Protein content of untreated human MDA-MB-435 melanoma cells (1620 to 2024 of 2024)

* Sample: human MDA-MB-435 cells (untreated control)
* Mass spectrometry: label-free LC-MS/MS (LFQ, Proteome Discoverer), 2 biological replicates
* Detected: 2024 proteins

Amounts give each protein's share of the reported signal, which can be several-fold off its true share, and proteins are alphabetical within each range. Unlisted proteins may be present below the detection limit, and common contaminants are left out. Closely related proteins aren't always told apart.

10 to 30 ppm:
* AAR2 (Protein AAR2 homolog) [Q9Y312]
* ABCB10 (ATP-binding cassette sub-family B member 10, mitochondrial) [Q9NRK6]
* ABCD3 (ATP-binding cassette sub-family D member 3) [P28288]
* ABR (Active breakpoint cluster region-related protein) [Q12979]
* ACAA1 (3-ketoacyl-CoA thiolase, peroxisomal) [P09110]
* ACADS (Short-chain specific acyl-CoA dehydrogenase, mitochondrial) [P16219]
* ADAM17 (Disintegrin and metalloproteinase domain-containing protein 17) [P78536]
* AFDN (Afadin) [P55196]
* AGA (N(4)-(beta-N-acetylglucosaminyl)-L-asparaginase) [P20933]
* AGFG1 (Arf-GAP domain and FG repeat-containing protein 1) [P52594]
* AKAP1 (A-kinase anchor protein 1, mitochondrial) [Q92667]
* ALG5 (Dolichyl-phosphate beta-glucosyltransferase) [Q9Y673]
* APEH (Acylamino-acid-releasing enzyme) [P13798]
* APOOL (MICOS complex subunit MIC27) [Q6UXV4]
* ARFGAP1 (ADP-ribosylation factor GTPase-activating protein 1) [Q8N6T3]
* ARMCX3 (Armadillo repeat-containing X-linked protein 3) [Q9UH62]
* ARPC3 (Actin-related protein 2/3 complex subunit 3) [O15145]
* ARPC4 (Actin-related protein 2/3 complex subunit 4) [P59998]
* ATP5MG (ATP synthase F(0) complex subunit g, mitochondrial) [O75964]
* ATP6V1C1 (V-type proton ATPase subunit C 1) [P21283]
* ATP6V1H (V-type proton ATPase subunit H) [Q9UI12]
* ATXN10 (Ataxin-10) [Q9UBB4]
* BAIAP2L1 (BAR/IMD domain-containing adapter protein 2-like 1) [Q9UHR4]
* BPTF (Nucleosome-remodeling factor subunit BPTF) [Q12830]
* BZW1 (eIF5-mimic protein 2) [Q7L1Q6]
* CACYBP (Calcyclin-binding protein) [Q9HB71]
* CBLL1 (E3 ubiquitin-protein ligase Hakai) [Q75N03]
* CC2D1B (Coiled-coil and C2 domain-containing protein 1B) [Q5T0F9]
* CCDC137 (Coiled-coil domain-containing protein 137) [Q6PK04]
* CCN3 (CCN family member 3) [P48745]
* CCNK (Cyclin-K) [O75909]
* CDK12 (Cyclin-dependent kinase 12) [Q9NYV4]
* CDK5RAP3 (CDK5 regulatory subunit-associated protein 3) [Q96JB5]
* CEP41 (Centrosomal protein of 41 kDa) [Q9BYV8]
* CHCHD6 (MICOS complex subunit MIC25) [Q9BRQ6]
* CHID1 (Chitinase domain-containing protein 1) [Q9BWS9]
* CHMP2B (Charged multivesicular body protein 2b) [Q9UQN3]
* CIAPIN1 (Anamorsin) [Q6FI81]
* CLPP (ATP-dependent Clp protease proteolytic subunit, mitochondrial) [Q16740]
* CNDP2 (Cytosolic non-specific dipeptidase) [Q96KP4]
* CNN2 (Calponin-2) [Q99439]
* CNPY3 (Protein canopy homolog 3) [Q9BT09]
* COASY (Bifunctional coenzyme A synthase) [Q13057]
* CPT2 (Carnitine O-palmitoyltransferase 2, mitochondrial) [P23786]
* CRAT (Carnitine O-acetyltransferase) [P43155]
* CTPS1 (CTP synthase 1) [P17812]
* CYRIB (CYFIP-related Rac1 interactor B) [Q9NUQ9]
* DBNL (Drebrin-like protein) [Q9UJU6]
* DHCR24 (Delta(24)-sterol reductase) [Q15392]
* DIAPH1 (Protein diaphanous homolog 1) [O60610]
* DMAP1 (DNA methyltransferase 1-associated protein 1) [Q9NPF5]
* DNAJB6 (DnaJ homolog subfamily B member 6) [O75190]
* DPF2 (Zinc finger protein ubi-d4) [Q92785]
* ECSIT (Evolutionarily conserved signaling intermediate in Toll pathway, mitochondrial) [Q9BQ95]
* EHHADH (Peroxisomal bifunctional enzyme) [Q08426]
* ENAH (Protein enabled homolog) [Q8N8S7]
* ENDOG (Endonuclease G, mitochondrial) [Q14249]
* EPHB4 (Ephrin type-B receptor 4) [P54760]
* ERGIC1 (Endoplasmic reticulum-Golgi intermediate compartment protein 1) [Q969X5]
* EXOSC4 (Exosome complex component RRP41) [Q9NPD3]
* FDFT1 (Squalene synthase) [P37268]
* FMNL2 (Formin-like protein 2) [Q96PY5]
* GALK1 (Galactokinase) [P51570]
* GFPT1 (Glutamine--fructose-6-phosphate aminotransferase [isomerizing] 1) [Q06210]
* GHDC (GH3 domain-containing protein) [Q8N2G8]
* GOLGA4 (Golgin subfamily A member 4) [Q13439]
* GPAT3 (Glycerol-3-phosphate acyltransferase 3) [Q53EU6]
* GPKOW (G-patch domain and KOW motifs-containing protein) [Q92917]
* GTF3C5 (General transcription factor 3C polypeptide 5) [Q9Y5Q8]
* GULP1 (PTB domain-containing engulfment adapter protein 1) [Q9UBP9]
* HAX1 (HCLS1-associated protein X-1) [O00165]
* HCCS (Holocytochrome c-type synthase) [P53701]
* HEATR3 (HEAT repeat-containing protein 3) [Q7Z4Q2]
* HLA-DRA (HLA class II histocompatibility antigen, DR alpha chain) [P01903]
* HNRNPLL (Heterogeneous nuclear ribonucleoprotein L-like) [Q8WVV9]
* HSPA4L (Heat shock 70 kDa protein 4L) [O95757]
* IGF2BP3 (Insulin-like growth factor 2 mRNA-binding protein 3) [O00425]
* INPP5K (Inositol polyphosphate 5-phosphatase K) [Q9BT40]
* INTS6 (Integrator complex subunit 6) [Q9UL03]
* IPO4 (Importin-4) [Q8TEX9]
* IWS1 (Protein IWS1 homolog) [Q96ST2]
* KDM2A (Lysine-specific demethylase 2A) [Q9Y2K7]
* KIAA2013 (Uncharacterized protein KIAA2013) [Q8IYS2]
* KIF2C (Kinesin-like protein KIF2C) [Q99661]
* LARP1 (La-related protein 1) [Q6PKG0]
* LARP7 (La-related protein 7) [Q4G0J3]
* LNPEP (Leucyl-cystinyl aminopeptidase) [Q9UIQ6]
* LOXL2 (Lysyl oxidase homolog 2) [Q9Y4K0]
* LTA4H (Leukotriene A-4 hydrolase) [P09960]
* MARS1 (Methionine--tRNA ligase, cytoplasmic) [P56192]
* MCMBP (Mini-chromosome maintenance complex-binding protein) [Q9BTE3]
* MED14 (Mediator of RNA polymerase II transcription subunit 14) [O60244]
* MFAP1 (Microfibrillar-associated protein 1) [P55081]
* MFF (Mitochondrial fission factor) [Q9GZY8]
* MICAL1 ([F-actin]-monooxygenase MICAL1) [Q8TDZ2]
* MINK1 (Misshapen-like kinase 1) [Q8N4C8]
* MMP3 (Stromelysin-1) [P08254]
* MRPL11 (Large ribosomal subunit protein uL11m) [Q9Y3B7]
* MRPL13 (Large ribosomal subunit protein uL13m) [Q9BYD1]
* MRPL22/STARD9 (Large ribosomal subunit protein uL22m) [Q9NWU5]
* MRPS23 (Small ribosomal subunit protein mS23) [Q9Y3D9]
* MRPS31 (Small ribosomal subunit protein mS31) [Q92665]
* MRPS7 (Small ribosomal subunit protein uS7m) [Q9Y2R9]
* MTIF2 (Translation initiation factor IF-2, mitochondrial) [P46199]
* MTX1 (Metaxin-1) [Q13505]
* MYLK (Myosin light chain kinase, smooth muscle) [Q15746]
* MYO18A (Unconventional myosin-XVIIIa) [Q92614]
* NDRG1 (Protein NDRG1) [Q92597]
* NDUFA7 (NADH dehydrogenase [ubiquinone] 1 alpha subcomplex subunit 7) [O95182]
* NDUFB4 (NADH dehydrogenase [ubiquinone] 1 beta subcomplex subunit 4) [O95168]
* NDUFS3 (NADH dehydrogenase [ubiquinone] iron-sulfur protein 3, mitochondrial) [O75489]
* NDUFV2 (NADH dehydrogenase [ubiquinone] flavoprotein 2, mitochondrial) [P19404]
* NEU1 (Sialidase-1) [Q99519]
* NFU1 (NFU1 iron-sulfur cluster scaffold homolog, mitochondrial) [Q9UMS0]
* NIBAN1 (Protein Niban 1) [Q9BZQ8]
* NLN (Neurolysin, mitochondrial) [Q9BYT8]
* NMT1 (Glycylpeptide N-tetradecanoyltransferase 1) [P30419]
* NOL7 (U3 small nucleolar RNA-associated protein NOL7) [Q9UMY1]
* NOP14 (Nucleolar protein 14) [P78316]
* NOP16 (Nucleolar protein 16) [Q9Y3C1]
* NPTN (Neuroplastin) [Q9Y639]
* NUDCD1 (NudC domain-containing protein 1) [Q96RS6]
* NUDT5 (ADP-sugar pyrophosphatase) [Q9UKK9]
* NUP37 (Nucleoporin Nup37) [Q8NFH4]
* OCIAD2 (OCIA domain-containing protein 2) [Q56VL3]
* OVCA2 (Esterase OVCA2) [Q8WZ82]
* OXSR1 (Serine/threonine-protein kinase OSR1) [O95747]
* PACSIN2 (Protein kinase C and casein kinase substrate in neurons protein 2) [Q9UNF0]
* PALS2 (Protein PALS2) [Q9NZW5]
* PARP4 (Protein mono-ADP-ribosyltransferase PARP4) [Q9UKK3]
* PCCA (Propionyl-CoA carboxylase alpha chain, mitochondrial) [P05165]
* PCM1 (Pericentriolar material 1 protein) [Q15154]
* PDK3 ([Pyruvate dehydrogenase (acetyl-transferring)] kinase isozyme 3, mitochondrial) [Q15120]
* PDLIM5 (PDZ and LIM domain protein 5) [Q96HC4]
* PDXDC1 (Pyridoxal-dependent decarboxylase domain-containing protein 1) [Q6P996]
* PELO (Protein pelota homolog) [Q9BRX2]
* PEPD (Xaa-Pro dipeptidase) [P12955]
* PEX14 (Peroxisomal membrane protein PEX14) [O75381]
* PHC3 (Polyhomeotic-like protein 3) [Q8NDX5]
* PIK3C2A (Phosphatidylinositol 4-phosphate 3-kinase C2 domain-containing subunit alpha) [O00443]
* PLK1 (Serine/threonine-protein kinase PLK1) [P53350]
* PLXNA2/PLXNA1/PLXNA4 (Plexin-A2) [O75051]
* PNKP (Bifunctional polynucleotide phosphatase/kinase) [Q96T60]
* PNO1 (RNA-binding protein PNO1) [Q9NRX1]
* PNP (Purine nucleoside phosphorylase) [P00491]
* POGZ (Pogo transposable element with ZNF domain) [Q7Z3K3]
* PPP1CC (Serine/threonine-protein phosphatase PP1-gamma catalytic subunit) [P36873]
* PRDX3 (Thioredoxin-dependent peroxide reductase, mitochondrial) [P30048]
* PREP (Prolyl endopeptidase) [P48147]
* PRIM2 (DNA primase large subunit) [P49643]
* PRKAA1/PRKAA2 (5'-AMP-activated protein kinase catalytic subunit alpha-1) [Q13131]
* PRMT5 (Protein arginine N-methyltransferase 5) [O14744]
* PRPF38A (Pre-mRNA-splicing factor 38A) [Q8NAV1]
* PRR11 (Proline-rich protein 11) [Q96HE9]
* PSMD5 (26S proteasome non-ATPase regulatory subunit 5) [Q16401]
* PSME3IP1 (PSME3-interacting protein) [Q9GZU8]
* PTPA (Serine/threonine-protein phosphatase 2A activator) [Q15257]
* PUM3 (Pumilio homolog 3) [Q15397]
* PXN (Paxillin) [P49023]
* QKI (KH domain-containing RNA-binding protein QKI) [Q96PU8]
* RAB18 (Ras-related protein Rab-18) [Q9NP72]
* RAB27A (Ras-related protein Rab-27A) [P51159]
* RAB2A (Ras-related protein Rab-2A) [P61019]
* RAB35 (Ras-related protein Rab-35) [Q15286]
* RAB6A (Ras-related protein Rab-6A) [P20340]
* RALA (Ras-related protein Ral-A) [P11233]
* RBFOX2 (RNA binding protein fox-1 homolog 2) [O43251]
* RBM17 (Splicing factor 45) [Q96I25]
* RBM26 (RNA-binding protein 26) [Q5T8P6]
* RBM42 (RNA-binding protein 42) [Q9BTD8]
* RCOR1 (REST corepressor 1) [Q9UKL0]
* RFX1 (MHC class II regulatory factor RFX1) [P22670]
* RIN1 (Ras and Rab interactor 1) [Q13671]
* RMDN3 (Regulator of microtubule dynamics protein 3) [Q96TC7]
* RNASEH2A (Ribonuclease H2 subunit A) [O75792]
* ROCK2 (Rho-associated protein kinase 2) [O75116]
* ROMO1 (Reactive oxygen species modulator 1) [P60602]
* RPF1 (Ribosome production factor 1) [Q9H9Y2]
* RPS17 (Small ribosomal subunit protein eS17) [P08708]
* RPS24 (Small ribosomal subunit protein eS24) [P62847]
* SBDS (Ribosome maturation protein SBDS) [Q9Y3A5]
* SCFD2 (Sec1 family domain-containing protein 2) [Q8WU76]
* SCP2 (Sterol carrier protein 2) [P22307]
* SDHB (Succinate dehydrogenase [ubiquinone] iron-sulfur subunit, mitochondrial) [P21912]
* SEC31A (Protein transport protein Sec31A) [O94979]
* SEH1L (Nucleoporin SEH1) [Q96EE3]
* SEPTIN8 (Septin-8) [Q92599]
* SHCBP1 (SHC SH2 domain-binding protein 1) [Q8NEM2]
* SLC1A4 (Neutral amino acid transporter A) [P43007]
* SLC29A1 (Equilibrative nucleoside transporter 1) [Q99808]
* SLC30A9 (Proton-coupled zinc antiporter SLC30A9, mitochondrial) [Q6PML9]
* SLU7 (Pre-mRNA-splicing factor SLU7) [O95391]
* SNAP29 (Synaptosomal-associated protein 29) [O95721]
* SNTB1 (Beta-1-syntrophin) [Q13884]
* SNTB2 (Beta-2-syntrophin) [Q13425]
* SP100 (Nuclear autoantigen Sp-100) [P23497]
* SPR (Sepiapterin reductase) [P35270]
* SPTLC1 (Serine palmitoyltransferase 1) [O15269]
* SRBD1 (S1 RNA-binding domain-containing protein 1) [Q8N5C6]
* SRP54 (Signal recognition particle subunit SRP54) [P61011]
* SRP68 (Signal recognition particle subunit SRP68) [Q9UHB9]
* SRSF11 (Serine/arginine-rich splicing factor 11) [Q05519]
* SSR3 (Translocon-associated protein subunit gamma) [Q9UNL2]
* STAT3 (Signal transducer and activator of transcription 3) [P40763]
* STK10 (Serine/threonine-protein kinase 10) [O94804]
* STRN (Striatin) [O43815]
* SUPT6H (Transcription elongation factor SPT6) [Q7KZ85]
* SYTL2 (Synaptotagmin-like protein 2) [Q9HCH5]
* TAOK1/TAOK3 (Serine/threonine-protein kinase TAO1) [Q7L7X3]
* TERF2 (Telomeric repeat-binding factor 2) [Q15554]
* THNSL1 (Threonine synthase-like 1) [Q8IYQ7]
* THOC5 (THO complex subunit 5) [Q13769]
* TKFC (Triokinase/FMN cyclase) [Q3LXA3]
* TMEM33 (Transmembrane protein 33) [P57088]
* TMEM63A (Mechanosensitive cation channel TMEM63A) [O94886]
* TOLLIP (Toll-interacting protein) [Q9H0E2]
* TOMM22 (Mitochondrial import receptor subunit TOM22 homolog) [Q9NS69]
* TRMT2A (tRNA (uracil-5-)-methyltransferase homolog A) [Q8IZ69]
* TRMT5 (tRNA (guanine(37)-N(1))-methyltransferase) [Q32P41]
* TSFM (Elongation factor Ts, mitochondrial) [P43897]
* TST (Thiosulfate sulfurtransferase) [Q16762]
* TXNDC17 (Thioredoxin domain-containing protein 17) [Q9BRA2]
* UBE2M (NEDD8-conjugating enzyme Ubc12) [P61081]
* UCHL3 (Ubiquitin carboxyl-terminal hydrolase isozyme L3) [P15374]
* URB2 (Unhealthy ribosome biogenesis protein 2 homolog) [Q14146]
* USE1 (Vesicle transport protein USE1) [Q9NZ43]
* USP36 (Ubiquitin carboxyl-terminal hydrolase 36) [Q9P275]
* UTP4 (U3 small nucleolar RNA-associated protein 4 homolog) [Q969X6]
* VCPIP1 (Deubiquitinating protein VCPIP1) [Q96JH7]
* VMP1 (Vacuole membrane protein 1) [Q96GC9]
* VPS16 (Vacuolar protein sorting-associated protein 16 homolog) [Q9H269]
* WTAP (Pre-mRNA-splicing regulator WTAP) [Q15007]
* XRCC1 (DNA repair protein XRCC1) [P18887]
* YIF1A (Protein YIF1A) [O95070]
* YIF1B (Protein YIF1B) [Q5BJH7]
* YTHDF1/YTHDF3 (YTH domain-containing family protein 1) [Q9BYJ9]
* ZC3H13 (Zinc finger CCCH domain-containing protein 13) [Q5T200]
* ZC3HC1 (Zinc finger C3HC-type protein 1) [Q86WB0]
* ZMYM3 (Zinc finger MYM-type protein 3) [Q14202]
* ZNF384/ZNF362 (Zinc finger protein 384) [Q8TF68]

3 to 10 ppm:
* ABT1 (Activator of basal transcription 1) [Q9ULW3]
* ACP2 (Lysosomal acid phosphatase) [P11117]
* ADSS2 (Adenylosuccinate synthetase isozyme 2) [P30520]
* AGRN (Agrin) [O00468]
* AHCYL2/AHCYL1 (Adenosylhomocysteinase 3) [Q96HN2]
* AKAP8L (A-kinase anchor protein 8-like) [Q9ULX6]
* ALCAM (CD166 antigen) [Q13740]
* ALDH1L2 (Mitochondrial 10-formyltetrahydrofolate dehydrogenase) [Q3SY69]
* ANKFY1 (Rabankyrin-5) [Q9P2R3]
* ANP32B (Acidic leucine-rich nuclear phosphoprotein 32 family member B) [Q92688]
* APOO (MICOS complex subunit MIC26) [Q9BUR5]
* APPL1 (DCC-interacting protein 13-alpha) [Q9UKG1]
* ATP6V0A1 (V-type proton ATPase 116 kDa subunit a 1) [Q93050]
* BCAS2 (Pre-mRNA-splicing factor SPF27) [O75934]
* BIN1 (Myc box-dependent-interacting protein 1) [O00499]
* BRD2 (Bromodomain-containing protein 2) [P25440]
* C8orf82 (UPF0598 protein C8orf82) [Q6P1X6]
* CDC123 (Translation initiation factor eIF2 assembly protein) [O75794]
* CDC23 (Cell division cycle protein 23 homolog) [Q9UJX2]
* CDKN2AIP (CDKN2A-interacting protein) [Q9NXV6]
* CDYL (Chromodomain Y-like protein) [Q9Y232]
* CLCN7 (H(+)/Cl(-) exchange transporter 7) [P51798]
* COIL (Coilin) [P38432]
* COX20 (Cytochrome c oxidase assembly protein COX20, mitochondrial) [Q5RI15]
* CPNE8/CPNE5/CPNE9 (Copine-8) [Q86YQ8]
* CPSF4 (Cleavage and polyadenylation specificity factor subunit 4) [O95639]
* CYB5R1 (NADH-cytochrome b5 reductase 1) [Q9UHQ9]
* DCTN4 (Dynactin subunit 4) [Q9UJW0]
* DDX28 (Probable ATP-dependent RNA helicase DDX28) [Q9NUL7]
* DDX41 (Probable ATP-dependent RNA helicase DDX41) [Q9UJV9]
* DHODH (Dihydroorotate dehydrogenase (quinone), mitochondrial) [Q02127]
* DHRS7B (Dehydrogenase/reductase SDR family member 7B) [Q6IAN0]
* DHX33 (ATP-dependent RNA helicase DHX33) [Q9H6R0]
* DIMT1 (Dimethyladenosine transferase) [Q9UNQ2]
* DNAJC2 (DnaJ homolog subfamily C member 2) [Q99543]
* DNAJC7 (DnaJ homolog subfamily C member 7) [Q99615]
* DYNC1LI1 (Cytoplasmic dynein 1 light intermediate chain 1) [Q9Y6G9]
* ECT2 (Protein ECT2) [Q9H8V3]
* EIF2AK2 (Interferon-induced, double-stranded RNA-activated protein kinase) [P19525]
* EMC3 (ER membrane protein complex subunit 3) [Q9P0I2]
* ERLEC1 (Endoplasmic reticulum lectin 1) [Q96DZ1]
* EXOSC7 (Exosome complex component RRP42) [Q15024]
* FAHD2A/FAHD2B (Oxaloacetate tautomerase FAHD2A, mitochondrial) [Q96GK7]
* FAM50A/FAM50B (Protein FAM50A) [Q14320]
* FAM76B (Protein FAM76B) [Q5HYJ3]
* FASTKD2 (FAST kinase domain-containing protein 2, mitochondrial) [Q9NYY8]
* GALK2 (N-acetylgalactosamine kinase) [Q01415]
* GALNS (N-acetylgalactosamine-6-sulfatase) [P34059]
* GFM2 (Ribosome-releasing factor 2, mitochondrial) [Q969S9]
* GLA (Alpha-galactosidase A) [P06280]
* GLYR1 (Cytokine-like nuclear factor N-PAC) [Q49A26]
* GNE (Bifunctional UDP-N-acetylglucosamine 2-epimerase/N-acetylmannosamine kinase) [Q9Y223]
* GNL1 (Guanine nucleotide-binding protein-like 1) [P36915]
* GPAA1 (GPI-anchor transamidase component GPAA1) [O43292]
* GPX8 (Probable glutathione peroxidase 8) [Q8TED1]
* HERPUD1 (Homocysteine-responsive endoplasmic reticulum-resident ubiquitin-like domain member 1 protein) [Q15011]
* HMOX1 (Heme oxygenase 1) [P09601]
* IGSF8 (Immunoglobulin superfamily member 8) [Q969P0]
* IMPA1 (Inositol monophosphatase 1) [P29218]
* INTS11 (Integrator complex subunit 11) [Q5TA45]
* ISY1 (Pre-mRNA-splicing factor ISY1 homolog) [Q9ULR0]
* KIF20A (Kinesin-like protein KIF20A) [O95235]
* KIF22 (Kinesin-like protein KIF22) [Q14807]
* KIF23 (Kinesin-like protein KIF23) [Q02241]
* KLC1 (Kinesin light chain 1) [Q07866]
* KRAS/NRAS (GTPase KRas) [P01116]
* LEO1 (RNA polymerase-associated protein LEO1) [Q8WVC0]
* LPXN (Leupaxin) [O60711]
* MAFF (Transcription factor MafF) [Q9ULX9]
* MAP4K4 (Mitogen-activated protein kinase kinase kinase kinase 4) [O95819]
* MAPK14 (Mitogen-activated protein kinase 14) [Q16539]
* MARS2 (Methionine--tRNA ligase, mitochondrial) [Q96GW9]
* MEN1 (Menin) [O00255]
* METAP2 (Methionine aminopeptidase 2) [P50579]
* METTL16 (RNA N(6)-adenosine-methyltransferase METTL16) [Q86W50]
* MIPEP (Mitochondrial intermediate peptidase) [Q99797]
* MRPL1 (Large ribosomal subunit protein uL1m) [Q9BYD6]
* MRPS33 (Small ribosomal subunit protein mS33) [Q9Y291]
* MTPAP (Poly(A) RNA polymerase, mitochondrial) [Q9NVV4]
* MYADM (Myeloid-associated differentiation marker) [Q96S97]
* MYO19 (Unconventional myosin-XIX) [Q96H55]
* NAGK (N-acetyl-D-glucosamine kinase) [Q9UJ70]
* NDUFB9 (NADH dehydrogenase [ubiquinone] 1 beta subcomplex subunit 9) [Q9Y6M9]
* NDUFS7 (NADH dehydrogenase [ubiquinone] iron-sulfur protein 7, mitochondrial) [O75251]
* NF2 (Merlin) [P35240]
* NQO1 (NAD(P)H dehydrogenase [quinone] 1) [P15559]
* NUDCD2 (NudC domain-containing protein 2) [Q8WVJ2]
* OSBPL8 (Oxysterol-binding protein-related protein 8) [Q9BZF1]
* PAAF1 (Proteasomal ATPase-associated factor 1) [Q9BRP4]
* PAXBP1 (PAX3- and PAX7-binding protein 1) [Q9Y5B6]
* PBRM1 (Protein polybromo-1) [Q86U86]
* PDLIM4 (PDZ and LIM domain protein 4) [P50479]
* PFDN1 (Prefoldin subunit 1) [O60925]
* PI4K2A (Phosphatidylinositol 4-kinase type 2-alpha) [Q9BTU6]
* PITPNB/PITPNA (Phosphatidylinositol transfer protein beta isoform) [P48739]
* PLCG1 (1-phosphatidylinositol 4,5-bisphosphate phosphodiesterase gamma-1) [P19174]
* POLD3 (DNA polymerase delta subunit 3) [Q15054]
* PPIF (Peptidyl-prolyl cis-trans isomerase F, mitochondrial) [P30405]
* PPIG (Peptidyl-prolyl cis-trans isomerase G) [Q13427]
* PPP1R13L (RelA-associated inhibitor) [Q8WUF5]
* PRKCD (Protein kinase C delta type) [Q05655]
* PTPN23 (Tyrosine-protein phosphatase non-receptor type 23) [Q9H3S7]
* PTPRF (Receptor-type tyrosine-protein phosphatase F) [P10586]
* QSOX2 (Sulfhydryl oxidase 2) [Q6ZRP7]
* RABL3 (Rab-like protein 3) [Q5HYI8]
* RAD21 (Double-strand-break repair protein rad21 homolog) [O60216]
* RNF213 (E3 ubiquitin-protein ligase RNF213) [Q63HN8]
* RPLP2 (Large ribosomal subunit protein P2) [P05387]
* SAMD1 (Sterile alpha motif domain-containing protein 1) [Q6SPF0]
* SARS1 (Serine--tRNA ligase, cytoplasmic) [P49591]
* SCO2 (Protein SCO2 homolog, mitochondrial) [O43819]
* SEC16A (Protein transport protein Sec16A) [O15027]
* SELENOS (Selenoprotein S) [Q9BQE4]
* SFXN4 (Sideroflexin-4) [Q6P4A7]
* SGPL1 (Sphingosine-1-phosphate lyase 1) [O95470]
* SIRPA (Tyrosine-protein phosphatase non-receptor type substrate 1) [P78324]
* SMG9 (Nonsense-mediated mRNA decay factor SMG9) [Q9H0W8]
* SMTN (Smoothelin) [P53814]
* SNRPE (Small nuclear ribonucleoprotein E) [P62304]
* SORBS3 (Vinexin) [O60504]
* SRP14 (Signal recognition particle 14 kDa protein) [P37108]
* SRPK1 (SRSF protein kinase 1) [Q96SB4]
* STAMBP (STAM-binding protein) [O95630]
* STK24 (Serine/threonine-protein kinase 24) [Q9Y6E0]
* THOC7 (THO complex subunit 7) [Q6I9Y2]
* TM9SF2 (Transmembrane 9 superfamily member 2) [Q99805]
* TM9SF4 (Transmembrane 9 superfamily member 4) [Q92544]
* TMEM106B (Transmembrane protein 106B) [Q9NUM4]
* TMEM201 (Transmembrane protein 201) [Q5SNT2]
* TOP2B (DNA topoisomerase 2-beta) [Q02880]
* TPP2 (Tripeptidyl-peptidase 2) [P29144]
* TRIM32 (E3 ubiquitin-protein ligase TRIM32) [Q13049]
* TRMT112 (Multifunctional methyltransferase subunit TRM112-like protein) [Q9UI30]
* TRMT61A (tRNA (adenine(58)-N(1))-methyltransferase catalytic subunit TRMT61A) [Q96FX7]
* TRMU (Mitochondrial tRNA-specific 2-thiouridylase 1) [O75648]
* TUBA1C (Tubulin alpha-1C chain) [Q9BQE3]
* TXN (Thioredoxin) [P10599]
* UBR4 (E3 ubiquitin-protein ligase UBR4) [Q5T4S7]
* UBXN7 (UBX domain-containing protein 7) [O94888]
* UQCC2 (Ubiquinol-cytochrome c reductase complex assembly factor 2) [Q9BRT2]
* USP10 (Ubiquitin carboxyl-terminal hydrolase 10) [Q14694]
* VPS35L (VPS35 endosomal protein-sorting factor-like) [Q7Z3J2]
* VPS4A/FIGNL1/VPS4B (Vacuolar protein sorting-associated protein 4A) [Q9UN37]
* WASF2 (Actin-binding protein WASF2) [Q9Y6W5]
* ZGPAT (Zinc finger CCCH-type with G patch domain-containing protein) [Q8N5A5]
* ZNF385A (Zinc finger protein 385A) [Q96PM9]
* ZRANB2 (Zinc finger Ran-binding domain-containing protein 2) [O95218]

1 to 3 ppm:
* ABCB8 (Mitochondrial potassium channel ATP-binding subunit) [Q9NUT2]
* ADD1 (Alpha-adducin) [P35611]
* CHAMP1 (Chromosome alignment-maintaining phosphoprotein 1) [Q96JM3]
* DTX3L (E3 ubiquitin-protein ligase DTX3L) [Q8TDB6]
* GNPDA1/GNPDA2 (Glucosamine-6-phosphate deaminase 1) [P46926]
* MMAB (Corrinoid adenosyltransferase MMAB) [Q96EY8]
* MRPL9 (Large ribosomal subunit protein bL9m) [Q9BYD2]
* NOP9 (Nucleolar protein 9) [Q86U38]
* PDK1 ([Pyruvate dehydrogenase (acetyl-transferring)] kinase isozyme 1, mitochondrial) [Q15118]
* PFDN2 (Prefoldin subunit 2) [Q9UHV9]
* PIK3R4 (Phosphoinositide 3-kinase regulatory subunit 4) [Q99570]
* SCML2 (Sex comb on midleg-like protein 2) [Q9UQR0]
* SMARCB1 (SWI/SNF-related matrix-associated actin-dependent regulator of chromatin subfamily B member 1) [Q12824]
* STK4 (Serine/threonine-protein kinase 4) [Q13043]
* TK1 (Thymidine kinase, cytosolic) [P04183]
* TSG101 (Tumor susceptibility gene 101 protein) [Q99816]
* XPNPEP1 (Xaa-Pro aminopeptidase 1) [Q9NQW7]
* XPO7 (Exportin-7) [Q9UIA9]